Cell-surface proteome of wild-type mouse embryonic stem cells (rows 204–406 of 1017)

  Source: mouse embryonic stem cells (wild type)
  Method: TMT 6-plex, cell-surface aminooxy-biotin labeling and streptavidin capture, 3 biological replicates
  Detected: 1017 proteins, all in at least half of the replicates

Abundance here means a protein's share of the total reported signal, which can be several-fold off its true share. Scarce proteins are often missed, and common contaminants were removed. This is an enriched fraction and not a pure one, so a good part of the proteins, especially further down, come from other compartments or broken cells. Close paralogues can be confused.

rank	gene name	accession	name	share (%)
204	Rack1	P68040	Small ribosomal subunit protein RACK1	0.11
205	Tmem87a	Q8BXN9	Transmembrane protein 87A	0.11
206	Zp3	P10761	Zona pellucida sperm-binding protein 3	0.11
207	Slc5a1	Q8C3K6	Sodium/glucose cotransporter 1	0.11
208	Eras	Q7TN89	GTPase ERas	0.11
209	Abcb7	Q61102	Iron-sulfur clusters transporter ABCB7, mitochondrial	0.11
210	Uqcrc2	Q9DB77	Cytochrome b-c1 complex subunit 2, mitochondrial	0.1
211	H2bc4/H2bc18/H2bc9/…	Q6ZWY9	Histone H2B type 1-C/E/G	0.1
212	Trpm4	Q7TN37	Transient receptor potential cation channel subfamily M member 4	0.1
213	Slc20a2	Q80UP8	Sodium-dependent phosphate transporter 2	0.1
214	Ddost	O54734	Dolichyl-diphosphooligosaccharide--protein glycosyltransferase 48 kDa subunit	0.1
215	Rbm39	Q8VH51	RNA-binding protein 39	0.1
216	Brd2	Q7JJ13	Bromodomain-containing protein 2	0.1
217	Lman2	Q9DBH5	Vesicular integral-membrane protein VIP36	0.1
218	FRRS1	Q8K385	Ferric-chelate reductase 1	0.1
219	Naalad2	Q9CZR2	N-acetylated-alpha-linked acidic dipeptidase 2	0.1
220	Lrp6	O88572	Low-density lipoprotein receptor-related protein 6	0.1
221	Spint1	Q9R097	Kunitz-type protease inhibitor 1	0.099
222	Nrp2	O35375	Neuropilin-2	0.099
223	Slc44a2	Q8BY89	Choline transporter-like protein 2	0.098
224	Adam17	Q9Z0F8	Disintegrin and metalloproteinase domain-containing protein 17	0.097
225	Atp7a	Q64430	Copper-transporting ATPase 1	0.097
226	Lamp2	P17047	Lysosome-associated membrane glycoprotein 2	0.096
227	Mtch2	Q791V5	Mitochondrial carrier homolog 2	0.095
228	Glud1	P26443	Glutamate dehydrogenase 1, mitochondrial	0.095
229	Prpf40a	Q9R1C7	Pre-mRNA-processing factor 40 homolog A	0.095
230	Dsg2	O55111	Desmoglein-2	0.095
231	Tmem30a	Q8VEK0	Cell cycle control protein 50A	0.094
232	Qsox2	Q3TMX7	Sulfhydryl oxidase 2	0.093
233	Emc1	Q8C7X2	ER membrane protein complex subunit 1	0.091
234	Mthfd1l	Q3V3R1	Monofunctional C1-tetrahydrofolate synthase, mitochondrial	0.091
235	Nid2	O88322	Nidogen-2	0.091
236	Slc9a1	Q61165	Sodium/hydrogen exchanger 1	0.09
237	Cd38	P56528	ADP-ribosyl cyclase/cyclic ADP-ribose hydrolase 1	0.09
238	Llgl1	Q80Y17	Lethal(2) giant larvae protein homolog 1	0.089
239	Cct8	P42932	T-complex protein 1 subunit theta	0.089
240	Ccdc47	Q9D024	PAT complex subunit CCDC47	0.089
241	Serpinh1	P19324	Serpin H1	0.089
242	Adh5	P28474	Alcohol dehydrogenase class-3	0.088
243	Enpp3	Q6DYE8	Ectonucleotide pyrophosphatase/phosphodiesterase family member 3	0.087
244	Rps3	P62908	Small ribosomal subunit protein uS3	0.087
245	Eno1	P17182	Alpha-enolase	0.087
246	Slc39a10	Q6P5F6	Zinc transporter ZIP10	0.087
247	Slc12a6	Q924N4	Solute carrier family 12 member 6	0.086
248	Cd63	P41731	CD63 antigen	0.086
249	Lpar1	P61793	Lysophosphatidic acid receptor 1	0.086
250	Steap3	Q8CI59	Metalloreductase STEAP3	0.086
251	Itga9	B8JK39	Integrin alpha-9	0.086
252	Slc16a3	P57787	Monocarboxylate transporter 4	0.086
253	Lrpap1	P55302	Alpha-2-macroglobulin receptor-associated protein	0.085
254	Kpna2	P52293	Importin subunit alpha-1	0.085
255	Calr	P14211	Calreticulin	0.084
256	Eef1g	Q9D8N0	Elongation factor 1-gamma	0.084
257	H4c1	P62806	Histone H4	0.083
258	Slc38a10	Q5I012	Solute carrier family 38 member 10	0.082
259	Pdia4	P08003	Protein disulfide-isomerase A4	0.082
260	Hnrnpk	P61979	Heterogeneous nuclear ribonucleoprotein K	0.082
261	Sec61a1	P61620	Protein transport protein Sec61 subunit alpha isoform 1	0.081
262	Kiaa0319l	Q8K135	Dyslexia-associated protein KIAA0319-like protein	0.081
263	Vcl	Q64727	Vinculin	0.081
264	Tmeff1	Q6PFE7	Tomoregulin-1	0.08
265	Ass1	P16460	Argininosuccinate synthase	0.08
266	Bcap31	Q61335	B-cell receptor-associated protein 31	0.079
267	Hk2	O08528	Hexokinase-2	0.079
268	Adgrl2	Q8JZZ7	Adhesion G protein-coupled receptor L2	0.079
269	Nedd4l	Q8CFI0	E3 ubiquitin-protein ligase NEDD4-like	0.078
270	Hspg2	Q05793	Basement membrane-specific heparan sulfate proteoglycan core protein	0.078
271	Prkcsh	O08795	Glucosidase 2 subunit beta	0.078
272	Ermp1	Q3UVK0	Endoplasmic reticulum metallopeptidase 1	0.077
273	Cnnm2	Q3TWN3	Metal transporter CNNM2	0.077
274	Uqcrc1	Q9CZ13	Cytochrome b-c1 complex subunit 1, mitochondrial	0.076
275	Tenm3	Q9WTS6	Teneurin-3	0.075
276	Tomm40	Q9QYA2	Mitochondrial import receptor subunit TOM40 homolog	0.075
277	Txn	P10639	Thioredoxin	0.075
278	Ergic3	Q9CQE7	Endoplasmic reticulum-Golgi intermediate compartment protein 3	0.074
279	Pcyox1l	Q8C7K6	Prenylcysteine oxidase 1-like	0.074
280	Slc23a2	Q9EPR4	Solute carrier family 23 member 2	0.073
281	Ttyh2	Q3TH73	Protein tweety homolog 2	0.072
282	Clptm1	Q8VBZ3	Putative lipid scramblase CLPTM1	0.072
283	Stt3b	Q3TDQ1	Dolichyl-diphosphooligosaccharide--protein glycosyltransferase subunit STT3B	0.072
284	Ceacam1	P31809	Cell adhesion molecule CEACAM1	0.072
285	Pcbp1	P60335	Poly(rC)-binding protein 1	0.071
286	P2rx7	Q9Z1M0	P2X purinoceptor 7	0.071
287	Sirpa	P97797	Tyrosine-protein phosphatase non-receptor type substrate 1	0.071
288	Man2a1	P27046	Alpha-mannosidase 2	0.07
289	Aldh2	P47738	Aldehyde dehydrogenase, mitochondrial	0.07
290	Igf1r	Q60751	Insulin-like growth factor 1 receptor	0.069
291	Ganab	Q8BHN3	Neutral alpha-glucosidase AB	0.069
292	Pgap6	Q9ESN3	Post-GPI attachment to proteins factor 6	0.068
293	Kiaa2013	Q91X21	Uncharacterized protein KIAA2013	0.068
294	Sco1	Q5SUC9	Protein SCO1 homolog, mitochondrial	0.067
295	Tgfbr1	Q64729	TGF-beta receptor type-1	0.067
296	Rab7a	P51150	Ras-related protein Rab-7a	0.067
297	Ndufb5	Q9CQH3	NADH dehydrogenase [ubiquinone] 1 beta subcomplex subunit 5, mitochondrial	0.066
298	Cadm4	Q8R464	Cell adhesion molecule 4	0.066
299	Gnptab	Q69ZN6	N-acetylglucosamine-1-phosphotransferase subunits alpha/beta	0.066
300	Eif2s2	Q99L45	Eukaryotic translation initiation factor 2 subunit 2	0.066
301	Tmem33	Q9CR67	Transmembrane protein 33	0.066
302	Il6st	Q00560	Interleukin-6 receptor subunit beta	0.066
303	Aldoa	P05064	Fructose-bisphosphate aldolase A	0.066
304	Tctn2	Q2MV57	Tectonic-2	0.065
305	Cnnm3	Q32NY4	Metal transporter CNNM3	0.064
306	Jag1	Q9QXX0	Protein jagged-1	0.064
307	Gpd2	Q64521	Glycerol-3-phosphate dehydrogenase, mitochondrial	0.064
308	Tspan14	Q8QZY6	Tetraspanin-14	0.064
309	Colgalt1	Q8K297	Procollagen galactosyltransferase 1	0.063
310	Lrrn4	P59383	Leucine-rich repeat neuronal protein 4	0.063
311	Ywhaq	P68254	14-3-3 protein theta	0.063
312	Slc38a2	Q8CFE6	Sodium-coupled neutral amino acid symporter 2	0.063
313	Slc5a11	Q8K0E3	Sodium/myo-inositol cotransporter 2	0.063
314	Fkbp9	Q9Z247	Peptidyl-prolyl cis-trans isomerase FKBP9	0.063
315	Txndc5	Q91W90	Thioredoxin domain-containing protein 5	0.062
316	Flvcr1	B2RXV4	Choline/ethanolamine transporter FLVCR1	0.062
317	Bdh1	Q80XN0	D-beta-hydroxybutyrate dehydrogenase, mitochondrial	0.062
318	Aifm1	Q9Z0X1	Apoptosis-inducing factor 1, mitochondrial	0.061
319	Eef1d	P57776	Elongation factor 1-delta	0.061
320	Sdc2	P43407	Syndecan-2	0.06
321	Nt5e	Q61503	5'-nucleotidase	0.06
322	Prdx3	P20108	Thioredoxin-dependent peroxide reductase, mitochondrial	0.06
323	Rap1a/Rap1b	P62835	Ras-related protein Rap-1A	0.06
324	Llgl2	Q3TJ91	LLGL scribble cell polarity complex component 2	0.06
325	Sypl1	O09117	Synaptophysin-like protein 1	0.059
326	Rab5c	P35278	Ras-related protein Rab-5C	0.059
327	Ephb4	P54761	Ephrin type-B receptor 4	0.059
328	Neo1	P97798	Neogenin	0.059
329	Fn1	P11276	Fibronectin	0.059
330	Slc6a9	P28571	Sodium- and chloride-dependent glycine transporter 1	0.059
331	Ppp2r2a	Q6P1F6	Serine/threonine-protein phosphatase 2A 55 kDa regulatory subunit B alpha isoform	0.059
332	Rtn4	Q99P72	Reticulon-4	0.058
333	Fzd5	Q9EQD0	Frizzled-5	0.058
334	Slc19a2	Q9EQN9	Thiamine transporter 1	0.057
335	Epcam	Q99JW5	Epithelial cell adhesion molecule	0.057
336	Cd109	Q8R422	CD109 antigen	0.056
337	Slc29a2	Q61672	Equilibrative nucleoside transporter 2	0.056
338	Tspan6	O70401	Tetraspanin-6	0.056
339	Cpd	O89001	Carboxypeptidase D	0.055
340	Srsf2	Q62093	Serine/arginine-rich splicing factor 2	0.055
341	Oat	P29758	Ornithine aminotransferase, mitochondrial	0.055
342	Apool	Q78IK4	MICOS complex subunit Mic27	0.053
343	Pdpn	Q62011	Podoplanin	0.053
344	Plaur	P35456	Urokinase plasminogen activator surface receptor	0.053
345	Aplp2	Q06335	Amyloid beta precursor like protein 2	0.053
346	Hacd2	Q9D3B1	Very-long-chain (3R)-3-hydroxyacyl-CoA dehydratase 2	0.052
347	Hsd17b11	Q9EQ06	Estradiol 17-beta-dehydrogenase 11	0.052
348	Adam10	O35598	Disintegrin and metalloproteinase domain-containing protein 10	0.052
349	Bst2	Q8R2Q8	Bone marrow stromal antigen 2	0.052
350	Smpdl3b	P58242	Acid sphingomyelinase-like phosphodiesterase 3b	0.052
351	Rell1	Q8K2J7	RELT-like protein 1	0.051
352	Gnai3	Q9DC51	Guanine nucleotide-binding protein G(i) subunit alpha-3	0.051
353	Cse1l	Q9ERK4	Exportin-2	0.051
354	Oxa1l	Q8BGA9	Mitochondrial inner membrane protein OXA1L	0.051
355	Cd151	O35566	CD151 antigen	0.051
356	Cd99l2	Q8BIF0	CD99 antigen-like protein 2	0.051
357	Tmed9	Q99KF1	Transmembrane emp24 domain-containing protein 9	0.051
358	Pkp1	P97350	Plakophilin-1	0.05
359	Asns	Q61024	Asparagine synthetase [glutamine-hydrolyzing]	0.05
360	Plxnb1	Q8CJH3	Plexin-B1	0.05
361	Tmem63b	Q3TWI9	Mechanosensitive cation channel TMEM63B	0.049
362	Brd3	Q8K2F0	Bromodomain-containing protein 3	0.049
363	Efnb1	P52795	Ephrin-B1	0.049
364	Cd34	Q64314	Hematopoietic progenitor cell antigen CD34	0.049
365	Slc5a3	Q9JKZ2	Sodium/myo-inositol cotransporter	0.049
366	Adcy3	Q8VHH7	Adenylate cyclase type 3	0.048
367	Tnfrsf10b	Q9QZM4	Tumor necrosis factor receptor superfamily member 10B	0.048
368	Cd9	P40240	CD9 antigen	0.048
369	Ephb3	P54754	Ephrin type-B receptor 3	0.048
370	Vamp3/Vamp2	P63024	Vesicle-associated membrane protein 3	0.047
371	Nasp	Q99MD9	Nuclear autoantigenic sperm protein	0.047
372	Ssr1	Q9CY50	Translocon-associated protein subunit alpha	0.047
373	Slc4a8	Q8JZR6	Electroneutral sodium bicarbonate exchanger 1	0.046
374	Marcksl1	P28667	MARCKS-related protein	0.046
375	Notch1	Q01705	Neurogenic locus notch homolog protein 1	0.046
376	Adrb3	P25962	Beta-3 adrenergic receptor	0.046
377	Cox15	Q8BJ03	Heme A synthase COX15	0.046
378	Slc25a11	Q9CR62	Mitochondrial 2-oxoglutarate/malate carrier protein	0.046
379	Npc1	O35604	NPC intracellular cholesterol transporter 1	0.045
380	Hnrnpu	Q8VEK3	Heterogeneous nuclear ribonucleoprotein U	0.045
381	Gk	Q64516	Glycerol kinase	0.045
382	Phb1	P67778	Prohibitin 1	0.045
383	Arglu1	Q3UL36	Arginine and glutamate-rich protein 1	0.045
384	Fscn1	Q61553	Fascin	0.044
385	Ndufs1	Q91VD9	NADH-ubiquinone oxidoreductase 75 kDa subunit, mitochondrial	0.044
386	Galnt1	O08912	Polypeptide N-acetylgalactosaminyltransferase 1	0.044
387	Slc26a2	Q62273	Sulfate transporter	0.044
388	Tpm3	P21107	Tropomyosin alpha-3 chain	0.044
389	H1-5	P43276	Histone H1.5	0.044
390	Cyfip1/Cyfip2	Q7TMB8	Cytoplasmic FMR1-interacting protein 1	0.042
391	Parl	Q5XJY4	Presenilin-associated rhomboid-like protein, mitochondrial	0.042
392	Gpr108	Q91WD0	Protein GPR108	0.042
393	Fxyd6	Q9D164	FXYD domain-containing ion transport regulator 6	0.042
394	Mpzl1	Q3TEW6	Myelin protein zero-like protein 1	0.042
395	Atp6ap1	Q9R1Q9	V-type proton ATPase subunit S1	0.042
396	Unc5b	Q8K1S3	Netrin receptor UNC5B	0.042
397	Slc43a2	Q8CGA3	Large neutral amino acids transporter small subunit 4	0.041
398	Pitrm1	Q8K411	Presequence protease, mitochondrial	0.041
399	Tmpo	Q61029	Lamina-associated polypeptide 2, isoforms beta/delta/epsilon/gamma	0.041
400	Cldnd1	Q9CQX5	Claudin domain-containing protein 1	0.041
401	Dlg1	Q811D0	Disks large homolog 1	0.041
402	Fkbp4	P30416	Peptidyl-prolyl cis-trans isomerase FKBP4	0.041
403	Slc6a8	Q8VBW1	Sodium- and chloride-dependent creatine transporter 1	0.041
404	Cpt1a	P97742	Carnitine O-palmitoyltransferase 1, liver isoform	0.04
405	Hnrnpm	Q9D0E1	Heterogeneous nuclear ribonucleoprotein M	0.04
406	Tmem9	Q9CR23	Proton-transporting V-type ATPase complex assembly regulator TMEM9	0.04